**Sulfamethoxazole-treated versus untreated Mycobacterium tuberculosis Beijing strain K636**

Cultures of the drug-susceptible Beijing-lineage Mycobacterium tuberculosis isolate K636 were grown with or without sulfamethoxazole. Sulfamethoxazole is a sulfonamide that inhibits dihydropteroate synthase and so blocks folate synthesis. Whole-cell proteins were compared by shotgun LC-MS/MS with spectral counting.

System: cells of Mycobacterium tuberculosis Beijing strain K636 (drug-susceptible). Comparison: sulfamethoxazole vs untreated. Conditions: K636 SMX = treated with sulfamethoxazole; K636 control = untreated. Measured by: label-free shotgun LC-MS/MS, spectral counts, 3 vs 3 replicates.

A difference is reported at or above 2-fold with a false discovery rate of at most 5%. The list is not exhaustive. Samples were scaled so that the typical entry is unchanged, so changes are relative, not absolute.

Of 1477 proteins compared, 1 was higher and none lower in “K636 SMX” than in “K636 control”.

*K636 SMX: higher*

| gene | protein | fold change | consistent replicates | q |
| --- | --- | --- | --- | --- |
| icl | Isocitrate lyase | 16× | 3/3 | 0.02 |

Isocitrate lyase, the first enzyme of the glyoxylate shunt, which also supports survival under stress, was detected in every treated culture but only at a trace level in untreated ones.